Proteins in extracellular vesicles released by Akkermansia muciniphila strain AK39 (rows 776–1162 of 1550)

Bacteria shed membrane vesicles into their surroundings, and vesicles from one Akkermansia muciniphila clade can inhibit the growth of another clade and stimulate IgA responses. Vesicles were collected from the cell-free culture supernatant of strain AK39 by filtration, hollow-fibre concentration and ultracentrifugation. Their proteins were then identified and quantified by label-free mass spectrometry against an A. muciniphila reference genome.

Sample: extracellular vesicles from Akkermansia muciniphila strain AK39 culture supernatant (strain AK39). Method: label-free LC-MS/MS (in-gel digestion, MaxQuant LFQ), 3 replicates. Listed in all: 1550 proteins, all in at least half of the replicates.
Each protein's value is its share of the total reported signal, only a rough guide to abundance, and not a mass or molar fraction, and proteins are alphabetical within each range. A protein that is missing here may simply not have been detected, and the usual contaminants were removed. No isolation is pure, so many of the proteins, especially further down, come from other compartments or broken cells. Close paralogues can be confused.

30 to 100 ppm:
gene_or_accession	protein_name
nuoB	NADH-quinone oxidoreductase subunit B
nuoD	NADH-quinone oxidoreductase subunit D
panC	Pantothenate synthetase
pdxJ	Pyridoxine 5'-phosphate synthase
pnp	Polyribonucleotide nucleotidyltransferase
rpmF	Large ribosomal subunit protein bL32
WP_012419071.1	prephenate dehydratase
WP_012419113.1	beta-N-acetylglucosaminidase domain-containing protein
WP_012419165.1	efflux transporter outer membrane subunit
WP_012419445.1	M23 family metallopeptidase
WP_012419872.1	discoidin domain-containing protein
WP_012419915.1	M42 family metallopeptidase
WP_012420002.1	30S ribosome-binding factor RbfA
WP_012420127.1	hypothetical protein
WP_012420356.1	polymer-forming cytoskeletal protein
WP_012420465.1	phosphate acyltransferase
WP_012420530.1	hypothetical protein
WP_012420618.1	prepilin-type N-terminal cleavage/methylation domain-containing protein
WP_012420620.1	GspE/PulE family protein
WP_012420632.1	polyprenyl synthetase family protein
WP_012420635.1	putative Fe-S cluster assembly protein SufT
WP_012420851.1	hypothetical protein
WP_012421044.1	methylmalonyl Co-A mutase-associated GTPase MeaB
WP_012421062.1	DNA/RNA-binding protein
WP_012421083.1	hypothetical protein
WP_012421179.1	NADH-quinone oxidoreductase subunit C
WP_012421188.1	M3 family metallopeptidase
WP_022196827.1	Gfo/Idh/MocA family oxidoreductase
WP_022196945.1	alanine racemase
WP_022197359.1	BlaI/MecI/CopY family transcriptional regulator
WP_022197787.1	glycosyltransferase family 8 protein
WP_022197816.1	diaminopimelate decarboxylase
WP_022197900.1	metalloregulator ArsR/SmtB family transcription factor
WP_022197972.1	pantetheine-phosphate adenylyltransferase
WP_022198295.1	dihydropteroate synthase
WP_022198659.1	dihydroorotase
WP_022198777.1	hypothetical protein
WP_022395900.1	hypothetical protein
WP_022395993.1	hypothetical protein
WP_022396005.1	23S rRNA (pseudouridine(1915)-N(3))-methyltransferase RlmH
WP_022396019.1	pyridoxamine 5-phosphate oxidase
WP_022396118.1	TrkA family potassium uptake protein
WP_022396140.1	imidazole glycerol phosphate synthase subunit HisH
WP_022396152.1	phytoene/squalene synthase family protein
WP_022396156.1	molecular chaperone DnaJ
WP_022396242.1	molecular chaperone DnaK
WP_022396320.1	UDP-N-acetylmuramate:L-alanyl-gamma-D-glutamyl-meso-diaminopimelate ligase
WP_022396360.1	HAD family hydrolase
WP_022396377.1	aminoglycoside phosphotransferase family protein
WP_022396394.1	preprotein translocase subunit SecG
WP_022396404.1	glycosyltransferase family 9 protein
WP_022396473.1	phosphopantothenoylcysteine decarboxylase
WP_022396483.1	hypothetical protein
WP_022396501.1	D-alanyl-D-alanine carboxypeptidase
WP_022396506.1	mitochondrial fission ELM1 family protein
WP_022396515.1	pyruvate kinase
WP_022396577.1	DNA polymerase III subunit alpha
WP_022396630.1	glycosyltransferase
WP_022396645.1	adenylyltransferase/cytidyltransferase family protein
WP_022396649.1	ATP-dependent sacrificial sulfur transferase LarE
WP_022396655.1	class I SAM-dependent methyltransferase
WP_022396731.1	6-phosphofructokinase
WP_022396812.1	MerR family DNA-binding transcriptional regulator
WP_022396831.1	amino acid-binding ACT
WP_022396915.1	exodeoxyribonuclease III
WP_022396917.1	translation initiation factor IF-2
WP_022396977.1	ROK family protein
WP_022396999.1	hypothetical protein
WP_022397011.1	hypothetical protein
WP_022397015.1	universal stress protein
WP_022397017.1	NAD-dependent epimerase/dehydratase family protein
WP_022397043.1	diaminopimelate epimerase
WP_022397162.1	hypothetical protein
WP_022397233.1	formate C-acetyltransferase
WP_022397250.1	sodium-translocating pyrophosphatase
WP_022397271.1	TIGR00730 family Rossman fold protein
WP_022397290.1	valine--pyruvate transaminase
WP_022397351.1	AAA family ATPase
WP_022397359.1	carbohydrate porin
WP_022397366.1	DUF4870 domain-containing protein
WP_022397376.1	fumarate hydratase
WP_022397399.1	arginine--tRNA ligase
WP_022397433.1	calcium-translocating P-type ATPase, PMCA-type
WP_022397486.1	DNA gyrase/topoisomerase IV subunit A
WP_022397497.1	tyrosine--tRNA ligase
WP_022397580.1	hypothetical protein
WP_022397631.1	flotillin family protein
WP_022397653.1	flavin reductase
WP_022397654.1	ribonuclease III
WP_022397716.1	D-alanine--D-alanine ligase
WP_022397724.1	trypsin-like peptidase domain-containing protein
WP_022397740.1	ABC transporter ATP-binding protein
WP_022397813.1	tRNA guanosine(34) transglycosylase Tgt
WP_022397971.1	efflux RND transporter periplasmic adaptor subunit
WP_022397992.1	efflux RND transporter permease subunit
WP_022398057.1	DEAD/DEAH box helicase
WP_022398068.1	HPr(Ser) kinase/phosphatase
WP_022398102.1	3-dehydroquinate synthase
WP_022398104.1	Gfo/Idh/MocA family oxidoreductase
WP_022398151.1	SPFH domain-containing protein
WP_022398179.1	response regulator transcription factor
WP_022398206.1	hypothetical protein
WP_022398213.1	metallophosphoesterase family protein
WP_022398215.1	L-aspartate oxidase
WP_022398261.1	pEP motif anchor domain protein
WP_022398289.1	PfkB family carbohydrate kinase
WP_022398312.1	hypothetical protein
WP_022398327.1	dTMP kinase
WP_022398346.1	glycoside hydrolase family 57 protein
WP_022398354.1	phosphoribosylamine--glycine ligase
WP_031930442.1	hypothetical protein
WP_042447583.1	diadenylate cyclase CdaA
WP_046434374.1	UDP-2,3-diacylglucosamine diphosphatase LpxI
WP_046434442.1	polyphosphate kinase 1
WP_046436520.1	branched-chain-amino-acid transaminase
WP_046437082.1	thioredoxin family protein
WP_046437120.1	prepilin-type N-terminal cleavage/methylation domain-containing protein
WP_046437406.1	ATP-dependent chaperone ClpB
WP_046437574.1	LL-diaminopimelate aminotransferase
WP_046437962.1	pyruvate kinase
WP_065530040.1	quinolinate synthase NadA
WP_084042723.1	alanine racemase
WP_094137219.1	type I methionyl aminopeptidase
WP_094137231.1	E3 binding domain-containing protein
WP_094139544.1	M15 family metallopeptidase
WP_094139933.1	sigma 54-interacting transcriptional regulator
WP_094140540.1	HD domain-containing protein
WP_094140850.1	DUF1573 domain-containing protein
WP_102711411.1	KH domain-containing protein
WP_102714792.1	Holliday junction branch migration protein RuvA
WP_102715996.1	metalloregulator ArsR/SmtB family transcription factor
WP_102721035.1	signal peptidase II
WP_102721066.1	ParB/RepB/Spo0J family partition protein
WP_102721102.1	septal ring lytic transglycosylase RlpA family protein
WP_102721114.1	glycosyltransferase
WP_102721118.1	hypothetical protein
WP_102721140.1	succinate dehydrogenase cytochrome b subunit
WP_102721183.1	tRNA (adenosine(37)-N6)-threonylcarbamoyltransferase complex transferase subunit TsaD
WP_102721206.1	sulfatase
WP_102721219.1	transcription termination factor Rho
WP_102721235.1	LTA synthase family protein
WP_102721236.1	hypothetical protein
WP_102721268.1	2-enoyl thioester reductase domain-containing protein
WP_102721271.1	isoprenyl transferase
WP_102721317.1	ATP-binding cassette domain-containing protein
WP_102721319.1	hypothetical protein
WP_102721360.1	tRNA cyclic N6-threonylcarbamoyladenosine(37) synthase TcdA
WP_102721379.1	ubiquinone/menaquinone biosynthesis methyltransferase
WP_102721401.1	NAD-dependent epimerase/dehydratase family protein
WP_102721403.1	hypothetical protein
WP_102721418.1	alpha-L-fucosidase
WP_102721430.1	hypothetical protein
WP_102721433.1	hypothetical protein
WP_102721448.1	hypothetical protein
WP_102721470.1	excinuclease ABC subunit UvrA
WP_102721471.1	formylglycine-generating enzyme family protein
WP_102721530.1	quinolinate synthase NadA
WP_102721549.1	glycoside hydrolase family 43 protein
WP_102721560.1	DUF1015 family protein
WP_102721563.1	7-carboxy-7-deazaguanine synthase QueE
WP_102721570.1	hypothetical protein
WP_102721573.1	diaminopimelate decarboxylase
WP_102721582.1	
WP_102721590.1	class I SAM-dependent methyltransferase
WP_102721599.1	glycosyltransferase family 8 protein
WP_102721611.1	tyrosine-protein phosphatase
WP_102721694.1	ATP-dependent RNA helicase HrpA
WP_102721703.1	asparagine--tRNA ligase
WP_102721709.1	glycosyltransferase family 10
WP_102721723.1	sulfatase
WP_102721729.1	tetratricopeptide repeat protein
WP_102721736.1	1-deoxy-D-xylulose-5-phosphate reductoisomerase
WP_102721741.1	hypothetical protein
WP_102721805.1	beta-galactosidase
WP_102721820.1	hypothetical protein
WP_102721824.1	amidohydrolase
WP_102721830.1	DUF4982 domain-containing protein
WP_102721838.1	RidA family protein
WP_102721865.1	ATP-binding protein
WP_102721868.1	1-deoxy-D-xylulose-5-phosphate synthase
WP_102721909.1	TetR family transcriptional regulator
WP_102721922.1	tRNA pseudouridine(38-40) synthase TruA
WP_102721928.1	dethiobiotin synthase
WP_102721941.1	D-sedoheptulose 7-phosphate isomerase
WP_102721943.1	glutamate-1-semialdehyde 2,1-aminomutase
WP_102721945.1	hypothetical protein
WP_102721948.1	transcription antitermination factor NusB
WP_102721951.1	replicative DNA helicase
WP_102721953.1	tRNA (guanosine(46)-N7)-methyltransferase TrmB
WP_102721985.1	type 1 glutamine amidotransferase domain-containing protein
WP_102722005.1	PDZ domain-containing protein
WP_102722012.1	ATP-binding cassette domain-containing protein
WP_102722026.1	DUF5110 domain-containing protein
WP_102722035.1	NADP-dependent isocitrate dehydrogenase
WP_102722042.1	glutamate--tRNA ligase
WP_102722063.1	tyrosine recombinase
WP_102722065.1	hypothetical protein
WP_102722078.1	DNA polymerase I
WP_102722079.1	alpha-galactosidase
WP_102722094.1	peptidase T
WP_102722098.1	serine protease
WP_102722102.1	UDP-N-acetylmuramate--L-alanine ligase
WP_102722106.1	UDP-N-acetylmuramoyl-L-alanyl-D-glutamate--2,6-diaminopimelate ligase
WP_102722107.1	penicillin-binding protein 2
WP_102722139.1	NgoFVII family restriction endonuclease
WP_102722147.1	NAD(+) synthase
WP_102722159.1	LPS assembly lipoprotein LptE
WP_102722165.1	1-acyl-sn-glycerol-3-phosphate acyltransferase
WP_102722197.1	tRNA (N6-isopentenyl adenosine(37)-C2)-methylthiotransferase MiaB
WP_102722200.1	thioredoxin family protein
WP_102722217.1	GDSL-type esterase/lipase family protein
WP_102722266.1	deoxyribonuclease IV
WP_102722273.1	RtcB family protein
WP_102722277.1	glycosyl hydrolase family 18 protein
WP_102722427.1	helix-turn-helix domain-containing protein
WP_102722445.1	hypothetical protein
WP_102722446.1	DNA translocase FtsK
WP_102722474.1	polysaccharide pyruvyl transferase family protein
WP_102722481.1	DUF6288 domain-containing protein
WP_102722498.1	aminoacyl-tRNA hydrolase
WP_102722507.1	hypothetical protein
WP_102722532.1	prepilin-type N-terminal cleavage/methylation domain-containing protein
WP_102722550.1	family 10 glycosylhydrolase
WP_102722557.1	type I 3-dehydroquinate dehydratase
WP_102722566.1	hypothetical protein
WP_102722571.1	4-hydroxythreonine-4-phosphate dehydrogenase PdxA
WP_102722578.1	DOMON-like domain-containing protein
WP_102722590.1	excinuclease ABC subunit UvrA
WP_102722632.1	hypothetical protein
WP_102722633.1	adenosylmethionine--8-amino-7-oxononanoate transaminase
WP_102722638.1	SufD family Fe-S cluster assembly protein
WP_102722652.1	hypothetical protein
WP_102722654.1	hypothetical protein
WP_102722656.1	DEAD/DEAH box helicase
WP_102722664.1	glycosyltransferase
WP_102722694.1	penicillin-binding transpeptidase domain-containing protein
WP_102722727.1	SpoIIE family protein phosphatase
WP_102722753.1	phosphoribosylglycinamide formyltransferase
WP_102722754.1	phosphodiesterase YaeI
WP_102722768.1	D-hexose-6-phosphate mutarotase
WP_102722791.1	inositol monophosphatase
WP_102722795.1	MotA/TolQ/ExbB proton channel family protein
WP_102722802.1	hypothetical protein
WP_102722804.1	lysophospholipid acyltransferase family protein
WP_102722805.1	hypothetical protein
WP_102722827.1	50S ribosomal protein L11 methyltransferase
WP_102722831.1	NAD(P)H-dependent oxidoreductase subunit E
WP_102722832.1	NADH-quinone oxidoreductase subunit NuoF
WP_102722833.1	NADH-quinone oxidoreductase subunit I
WP_102722857.1	beta-galactosidase
WP_102722873.1	Asp-tRNA(Asn)/Glu-tRNA(Gln) amidotransferase subunit GatB
WP_102722874.1	thiamine pyrophosphate-binding protein
WP_102722942.1	tetratricopeptide repeat protein
WP_102726523.1	terpene cyclase/mutase family protein
WP_102726533.1	DUF3313 family protein
WP_102727658.1	beta-N-acetylhexosaminidase
WP_102727822.1	hypothetical protein
WP_102728404.1	hypothetical protein
WP_102728771.1	pyruvate carboxylase subunit B
WP_102728775.1	NUDIX domain-containing protein
WP_102732006.1	haloacid dehalogenase-like hydrolase
WP_102732332.1	squalene/phytoene synthase family protein
WP_102732676.1	ABC transporter ATP-binding protein
WP_102732923.1	preprotein translocase subunit SecY
WP_102733058.1	2-enoyl thioester reductase domain-containing protein
WP_102733088.1	hypothetical protein
WP_102733121.1	hypothetical protein
WP_102733129.1	galactose mutarotase
WP_102733233.1	DUF6067 family protein
WP_102733613.1	endonuclease III
WP_102733641.1	SufD family Fe-S cluster assembly protein
WP_102734017.1	hypothetical protein
WP_102734117.1	galactose mutarotase
WP_102734159.1	glutamine-hydrolyzing carbamoyl-phosphate synthase small subunit
WP_102734220.1	Hsp33 family molecular chaperone HslO
WP_102734420.1	sulfatase
WP_102734429.1	transcription termination factor Rho
WP_102734457.1	putative manganese-dependent inorganic diphosphatase
WP_102734472.1	phosphodiesterase YaeI
WP_102734499.1	hypothetical protein
WP_102734570.1	UTP--glucose-1-phosphate uridylyltransferase
WP_102734596.1	extracellular solute-binding protein
WP_102734599.1	2-dehydropantoate 2-reductase
WP_102734614.1	iron-containing alcohol dehydrogenase
WP_102734617.1	ferredoxin
WP_102734654.1	thymidylate synthase
WP_102734702.1	DUF6288 domain-containing protein
WP_102734717.1	excinuclease ABC subunit UvrA
WP_102734889.1	(d)CMP kinase
WP_102734958.1	
WP_102734960.1	hypothetical protein
WP_102734971.1	glycosyltransferase family 10
WP_102735006.1	biosynthetic arginine decarboxylase
WP_102736228.1	2-iminoacetate synthase ThiH
WP_102744340.1	translation elongation factor 4
WP_102749284.1	sulfatase
WP_128153375.1	rhodanese-like domain-containing protein
WP_128153404.1	hypothetical protein
WP_128153746.1	transcription antitermination factor NusB
WP_128153772.1	sulfite reductase subunit alpha
WP_128153832.1	autotransporter outer membrane beta-barrel domain-containing protein
WP_128153880.1	tetratricopeptide repeat protein
WP_128157538.1	glutamine--tRNA ligase/YqeY domain fusion protein
WP_128157597.1	autotransporter-associated beta strand repeat-containing protein
WP_146017920.1	ketoacyl-ACP synthase III
WP_146018115.1	BACON domain-containing protein
WP_146018134.1	hypothetical protein
WP_146018153.1	hypothetical protein
WP_146018171.1	hypothetical protein
WP_146018175.1	hypothetical protein
WP_146018190.1	C4-type zinc ribbon domain-containing protein
WP_146018205.1	hypothetical protein
WP_146018208.1	PDZ domain-containing protein
WP_146018214.1	hypothetical protein
WP_146018232.1	PDZ domain-containing protein
WP_146018248.1	bifunctional oligoribonuclease/PAP phosphatase NrnA
WP_146018255.1	tRNA preQ1(34) S-adenosylmethionine ribosyltransferase-isomerase QueA
WP_146019631.1	hypothetical protein
WP_146019645.1	hypothetical protein
WP_146021126.1	hypothetical protein
WP_161994030.1	MBL fold metallo-hydrolase
WP_161994077.1	peptidylprolyl isomerase
WP_161994109.1	UDP-N-acetylmuramoyl-tripeptide--D-alanyl-D-alanine ligase
WP_161994117.1	DNA polymerase III subunit delta
WP_161994150.1	sialate O-acetylesterase
WP_162852041.1	anthranilate synthase component I family protein
WP_180970915.1	glycoside hydrolase
WP_180970919.1	beta-N-acetylhexosaminidase
WP_180970924.1	UDP-N-acetylmuramoyl-L-alanine--D-glutamate ligase
WP_180970943.1	4-alpha-glucanotransferase
WP_180970968.1	tetratricopeptide repeat protein
WP_180971007.1	cob(I)yrinic acid a,c-diamide adenosyltransferase
WP_180971021.1	MBL fold metallo-hydrolase
WP_180971043.1	NUDIX domain-containing protein
WP_180971049.1	Fe-S cluster assembly protein SufB
WP_180971065.1	hypothetical protein
WP_180971073.1	shikimate kinase
WP_180971076.1	peptidylprolyl isomerase
WP_180971082.1	thioredoxin family protein
WP_180971111.1	VacB/RNase II family 3-5 exoribonuclease
WP_180971117.1	galactokinase
WP_180971120.1	rhomboid family intramembrane serine protease
WP_180971140.1	S1C family serine protease
WP_180971737.1	hypothetical protein
WP_180971777.1	glycosyltransferase family 10
WP_180971778.1	SEL1-like repeat protein
WP_180971781.1	discoidin domain-containing protein
WP_180971795.1	C39 family peptidase
WP_180971810.1	PEP-CTERM sorting domain-containing protein
WP_180971812.1	beta-N-acetylglucosaminidase domain-containing protein
WP_180971818.1	N-acetylmuramoyl-L-alanine amidase
WP_180971830.1	transglycosylase domain-containing protein
WP_180971840.1	RHS repeat-associated core domain-containing protein
WP_197736719.1	peptide chain release factor 2
WP_205575890.1	hypothetical protein
WP_205575893.1	hypothetical protein
WP_205575909.1	hypothetical protein
WP_205575913.1	hypothetical protein
WP_205575914.1	hypothetical protein
WP_205597312.1	holo-ACP synthase
WP_205597313.1	DNA polymerase III subunit gamma/tau
WP_205597317.1	efflux RND transporter periplasmic adaptor subunit
WP_205597318.1	cysteine hydrolase
WP_205597359.1	OmpA family protein
WP_232051377.1	thiamine pyrophosphate-dependent enzyme
WP_232051385.1	23S rRNA (guanosine(2251)-2-O)-methyltransferase RlmB
WP_232051399.1	bifunctional glutamate N-acetyltransferase/amino-acid acetyltransferase ArgJ
WP_232051430.1	sugar phosphate nucleotidyltransferase
WP_238623590.1	L-aspartate oxidase
WP_240454292.1	2-C-methyl-D-erythritol 2,4-cyclodiphosphate synthase
WP_240454298.1	guanylate kinase
WP_240454302.1	molybdopterin-dependent oxidoreductase
WP_240454306.1	sulfatase
WP_240454308.1	translation initiation factor IF-3
WP_240454309.1	aminotransferase class I/II-fold pyridoxal phosphate-dependent enzyme
WP_240454322.1	metal-sensing transcriptional repressor
WP_240454329.1	class I tRNA ligase family protein
WP_240454350.1	glutamine--tRNA ligase/YqeY domain fusion protein
WP_240454353.1	3D domain-containing protein
WP_240454355.1	hypothetical protein
WP_240454361.1	transcription termination factor Rho
WP_240454362.1	RHS repeat-associated core domain-containing protein
WP_240454363.1	tRNA pseudouridine(55) synthase TruB
WP_240454364.1	gamma carbonic anhydrase family protein
WP_240454382.1	ATP-dependent Clp protease ATP-binding subunit ClpX
WP_240454394.1	discoidin domain-containing protein
WP_252372219.1	2,3-diphosphoglycerate-dependent phosphoglycerate mutase